**FER1L4 (Fer-1-like protein 4) in Homo sapiens [A9Z1Z3]**

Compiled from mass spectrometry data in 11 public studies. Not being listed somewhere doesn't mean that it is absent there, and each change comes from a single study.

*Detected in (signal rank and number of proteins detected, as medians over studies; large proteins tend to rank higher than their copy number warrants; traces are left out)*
• tumor interstitial fluid; #550 of 2200 (1 study)
• SEM cells; #1400 of 8100 (1 study)
• MCF10A cells; #1700 of 8300 (2 studies, 1200 to 2200)
• decidua; #1200 of 1900 (1 study)
• endometrium; #2200 of 4000 (1 study)
• adrenal gland; #2300 of 3600 (1 study)
• SW1463 cells; #3800 of 8600 (1 study)
• THP-1 macrophages; #3200 of 5500 (1 study)
• SUM159PT cells; #3600 of 5500 (1 study)
• MIA PaCa-2 cells; #4800 of 8600 (1 study)
• mesenchymal stem cells; #4500 of 7500 (1 study)
• leukemic stem/progenitor cells; #4700 of 7800 (1 study)
• mobilized peripheral blood CD34+ cells; #5300 of 8300 (1 study)

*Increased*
• day 11 of differentiation vs day 0 iPSCs — human Ff-I01 iPSCs differentiated into hepatocyte-like cells in 2D culture — 2.8-fold (n=3)
• day 13 of differentiation vs day 0 iPSCs — human Ff-I01 iPSCs differentiated into hepatocyte-like cells in 2D culture — 5.2-fold (n=3)
• day 21 of differentiation vs day 0 iPSCs — human Ff-I01 iPSCs differentiated into hepatocyte-like cells in 2D culture — 7-fold (n=3)